Title: POTEJ (POTE ankyrin domain family member J) in Homo sapiens

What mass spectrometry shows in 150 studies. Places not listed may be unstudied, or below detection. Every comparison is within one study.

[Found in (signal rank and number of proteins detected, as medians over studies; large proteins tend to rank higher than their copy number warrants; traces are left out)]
anus; #9 of 2600 (1 study)
seminal vesicle; #13 of 1800 (1 study)
thyroid; #18 of 2200 (1 study)
tonsil; #19 of 2200 (1 study)
medulloblastoma; #63 of 7200 (1 study)
retina; #61 of 2100 (1 study)
ovary; #88 of 3600 (2 studies, 26 to 150)
myocardium; #92 of 2800 (1 study)
C-33 A cells; #67 of 1400 (1 study)
SiHa cells; #72 of 1400 (1 study)
brain microvascular endothelial cells; #180 of 4500 (4 studies, 57 to 1000)
NCI-H292 cells; #140 of 2000 (1 study)
ocular surface; #220 of 1600 (1 study)
cultured adipocytes; #440 of 6000 (1 study)
iPSC-derived macrophages; #590 of 6400 (2 studies, 560 to 630)
induced neurons; #420 of 3300 (3 studies, 420 to 5000)
MCF7-TR cells; #520 of 3100 (1 study)
heart; #570 of 3200 (2 studies, 80 to 1100)
AGS cells; #840 of 5200 (2 studies, 770 to 910)
HBLAK cells; #610 of 2400 (1 study)
OVCAR-8 cells; #970 of 6000 (1 study)
VL-17A cells; #1000 of 6100 (1 study)
SW1710 cells; #650 of 2500 (1 study)
cholangiocytes; #1100 of 7500 (1 study)
UM-UC-3 cells; #730 of 3100 (1 study)
red blood cells; #310 of 520 (2 studies, 260 to 360)
hESC-derived organoids; #1200 of 7200 (1 study)
T cells; #1000 of 4900 (2 studies, 140 to 1900)
VM-Cub-1 cells; #720 of 2400 (1 study)
induced hepatocytes; #1100 of 5900 (1 study)
KM12C cells; #1300 of 6800 (1 study)
Merkel cell carcinoma xenograft tumor (Homo sapiens with Mus musculus); #1700 of 11000 (1 study)
hTERT RPE-1 cells; #1400 of 7100 (1 study)
saliva; #490 of 930 (2 studies, 280 to 700)
colorectal cancer organoid cells; #890 of 3000 (1 study)
motor cortex; #950 of 3000 (1 study)
KM12SM cells; #1400 of 6700 (1 study)
iPS cells; #1000 of 3400 (3 studies, 870 to 2100)
lymphoma cell lines; #1800 of 9100 (1 study)
colorectal tumor; #1300 of 4400 (2 studies, 170 to 2400)
dermis; #560 of 810 (1 study)
HMC3 cells; #1800 of 8100 (2 studies, 570 to 3100)
CD4+ CAR-T cells; #1500 of 5100 (1 study)
hippocampus; #1300 of 4100 (1 study)
monocyte-derived macrophages; #1700 of 6300 (2 studies, 1600 to 1900)
THP-1 macrophages; #1500 of 4800 (3 studies, 420 to 2200)
midbrain organoids; #1800 of 6300 (1 study)
RT-112 cells; #1200 of 2600 (1 study)
CD4+CCR6+ T cells; #1700 of 5000 (1 study)
T24 cells; #2100 of 7700 (2 studies, 1500 to 2700)
A549 cells (Homo sapiens with Human adenovirus C serotype 5); #1800 of 5600 (1 study)
SW1463 cells; #2300 of 8600 (1 study)
PANC-1 cells; #1800 of 5300 (3 studies, 130 to 5000)
HEK293T cells; #2200 of 7100 (8 studies, middle half 1400 to 3100)
cartilage chondrocytes; #1500 of 3100 (1 study)
MCF-7 cells; #1400 of 2700 (9 studies, middle half 520 to 2300)
SW620 cells; #2300 of 6800 (1 study)
22Rv1 cells; #1900 of 4800 (2 studies, 1900 to 2000)
colon organoids; #2400 of 7500 (1 study)
BJ fibroblasts; #1400 of 2500 (1 study)
iPSC-derived cardioids; #2000 of 4600 (1 study)
Huh1 cells; #2200 of 5900 (2 studies, 230 to 4200)
coronary artery smooth muscle cells; #1800 of 3800 (1 study)
colon goblet cells; #2400 of 6800 (1 study)
U1 cells (Homo sapiens with Human immunodeficiency virus 1); #2400 of 6400 (1 study)
LUHMES cells; #2200 of 4700 (2 studies, 2100 to 2300)
iPSC-derived microglia; #2600 of 6500 (1 study)
mature monocyte-derived dendritic cells (Homo sapiens with human herpesvirus 1); #2000 of 3800 (1 study)
OV81.2 cells; #2800 of 7200 (1 study)
breast tumor; #2700 of 6700 (1 study)
cancer-associated fibroblasts; #2600 of 6400 (1 study)
CD4+ T cells; #2300 of 4900 (2 studies, 250 to 4400)
Hs 578T cells; #2600 of 5800 (1 study)
pancreas; #2200 of 4200 (2 studies, 460 to 3900)
craniopharyngioma; #2500 of 5300 (1 study)
MDA-MB-468 cells; #2800 of 6700 (1 study)
H1792 cells; #1900 of 2900 (1 study)
T-ALL cells; #3100 of 7500 (1 study)
HUVEC-CS cells; #2800 of 5900 (1 study)
U937 cells; #3100 of 6800 (2 studies, 2500 to 3600)
kidney organoids; #2200 of 3400 (1 study)
transplanted colon organoids; #2600 of 4700 (1 study)
NALM-6 cells; #3500 of 8100 (1 study)
Huh7 cells; #3800 of 9000 (2 studies, 2200 to 5500)
NT2-D1 cells; #2900 of 5000 (1 study)
HT-1080 cells; #3900 of 8900 (1 study)
PSN1 cells; #3900 of 8900 (1 study)
lung microvascular endothelial cells; #2800 of 4600 (1 study)
OV231 cells; #3800 of 7200 (1 study)
OPM-2 cells; #4000 of 8100 (1 study)
blood outgrowth endothelial cells; #4100 of 8300 (1 study)
proximal tubular epithelial cells; #3600 of 6400 (1 study)
LP-1 cells; #4200 of 8100 (1 study)
HCT116 cells; #4200 of 8300 (3 studies, 1500 to 5500)
OVCAR-3 cells; #4000 of 7300 (1 study)
cancer cell lines; #3900 of 6600 (1 study)
GSC456 glioblastoma stem cells; #4200 of 7000 (1 study)
ovarian clear cell carcinoma cells; #4100 of 6100 (1 study)
BT-20 cells; #4700 of 8100 (1 study)
breast; #4000 of 5900 (1 study)
liver endothelial cells; #4900 of 8400 (1 study)
placenta barrier model; #4500 of 7000 (1 study)
aortic endothelial cells; #5000 of 8600 (1 study)
ARPE-19 cells; #5000 of 8300 (1 study)
cardiac endothelial cells; #5000 of 8400 (1 study)
microglia; #4700 of 7200 (1 study)
white matter; #4700 of 6900 (1 study)
Calu-3 cells; #4800 of 7400 (1 study)
Calu-3 cells (Homo sapiens with Severe acute respiratory syndrome coronavirus 2); #4800 of 7400 (1 study)
lung endothelial cells; #5300 of 8500 (1 study)
Caco-2 cells; #5000 of 7400 (1 study)
iPSC-derived neuronal cells; #5200 of 7600 (1 study)
ovarian tumor; #5600 of 8900 (1 study)
brain endothelial cells; #5500 of 8500 (1 study)
Caco-2 cells (Homo sapiens with Severe acute respiratory syndrome coronavirus 2); #5100 of 7400 (1 study)
HUVEC; #5700 of 8500 (1 study)
prefrontal cortex; #5800 of 8500 (1 study)
kidney endothelial cells; #5900 of 8500 (1 study)

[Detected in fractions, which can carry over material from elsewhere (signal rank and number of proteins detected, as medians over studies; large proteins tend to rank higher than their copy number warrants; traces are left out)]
NCCIT cells, membranes; #9 of 3400 (1 study)
MRC-5 cells, membranes; #33 of 870 (1 study)
retina, extracellular vesicles; #69 of 1300 (1 study)
middle frontal gyrus, membranes; #100 of 1700 (1 study)
H69AR cells, membranes; #83 of 830 (1 study)
vascular smooth muscle cells, extracellular matrix; #83 of 480 (1 study)
brain microvascular endothelial cells, extracellular vesicles; #150 of 1500 (1 study)
N/TERT keratinocytes, cell surface; #250 of 2800 (1 study)
DiFi cells, extracellular nanoparticles; #270 of 1300 (1 study)
Jurkat cells, extracellular vesicles; #340 of 1600 (1 study)

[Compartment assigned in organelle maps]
nucleus; SGBS preadipocytes

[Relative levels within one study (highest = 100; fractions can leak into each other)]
HCC70 cells 100, BT-549 cells 76, HCC1187 cells 71, HCC1569 cells 64, down to LCC2 cells 22
CAL-51 cells 100, BT-20 cells 85, HCC1143 cells 81, HCC1419 cells 72, down to T47D cells 24
TALL-104 cells 100, CCRF-SB cells 85, COG-LL-356h cells 84, PEER cells 65, down to MOLT-4 cells 31
CAL-33 cells 100, SK-N-AS cells 90, Jurkat cells 69, HEK293T cells 49

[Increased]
osteogenic induction for 14 days vs growth medium (day 0), mock control cells [human ASC/TERT1 adipose-derived mesenchymal stem cells carrying an empty vector]: 2.2-fold (n=3)
Melissa officinalis extract (375 µg/ml, 48 h) vs vehicle control [human HCT116 colorectal carcinoma cells]: 1.3-fold (n=3)
auxin-induced UPF1 depletion (18 h) vs DMSO [human HCT116 cells with auxin-inducible degron-tagged UPF1]: 1.6-fold (n=5)
day 14 of neuronal induction vs undifferentiated iPSCs [human iPSC-derived cells carrying doxycycline-inducible NGN2, cultured feeder-free]: 1.8-fold (n=3)
hypoxia (1% O2, 24 h) vs normoxia (20% O2, 24 h) [primary proximal tubular epithelial cells cultured from human kidney]: 1.3-fold (n=3)
day 3 vs day 0 of neuronal induction, 2D culture [human ReNcell neural stem cells differentiated into neurons]: 1.6-fold (n=2)
day 8 vs day 0 of neuronal induction, 2D culture [human ReNcell neural stem cells differentiated into neurons]: 1.6-fold (n=2)
day 18 vs day 0 of neuronal induction, 2D culture [human ReNcell neural stem cells differentiated into neurons]: 1.8-fold (n=2)
prostratin vs untreated [human U937 promonocytic cells]: 1.3-fold (n=3)
aging vs control [human WI-38 fibroblast cells]: 2-fold

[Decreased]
SARS-CoV-2 infection vs mock [primary human brain astrocytes cultured from healthy cortical tissue]: 1.4-fold (n=3)
HIV-1 and SARS-CoV-2 co-infection vs mock [primary human brain astrocytes cultured from healthy cortical tissue]: 1.4-fold (n=3)
paraquat (100 µM, 24 h) vs untreated [primary human brain microvascular endothelial cells]: 1.9-fold (n=3)
CD44 siRNA knockdown vs control [human BT-20 breast cancer cells]: 1.3-fold (n=3)
Torin vs DMSO [cultured human cells (FamC set)]: 1.4-fold (n=4)
Torin2 (24 h) vs DMSO [human HMC3 microglial cells]: 1.6-fold (n=3)
differentiation day 2 (48 h) vs proliferating myoblasts (day -1) [immortalized human KM155C25 skeletal muscle satellite cells]: 1.3-fold (n=3)
differentiation day 3 (72 h) vs proliferating myoblasts (day -1) [immortalized human KM155C25 skeletal muscle satellite cells]: 1.8-fold (n=3)
differentiation day 4 (96 h) vs proliferating myoblasts (day -1) [immortalized human KM155C25 skeletal muscle satellite cells]: 2-fold (n=3)
synovial sarcoma vs undifferentiated pleomorphic sarcoma [formalin-fixed paraffin-embedded soft tissue sarcoma tumours from patients]: 1.6-fold (n=8)

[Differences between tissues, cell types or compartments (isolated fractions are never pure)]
blood outgrowth endothelial cells vs umbilical vein endothelial cells, both untreated [Homo sapiens]: 2.3-fold higher (n=3)
cancer-associated fibroblasts vs cancer cell lines [Homo sapiens]: 2.1-fold higher (n=3)
nucleus vs cytosol, resting cells [Homo sapiens CD4+ T cells]: 3.1-fold lower (n=3)
membrane/organelle fraction vs cytosol, resting cells [Homo sapiens CD4+ T cells]: 3.3-fold lower (n=3)
cultured fibroblasts vs cultured keratinocytes [Homo sapiens]: 2.7-fold higher (n=5)
extracellular vesicle fraction vs soluble factor fraction [serum-free conditioned medium of human MRC5 lung fibroblasts]: 2.7-fold lower (n=5)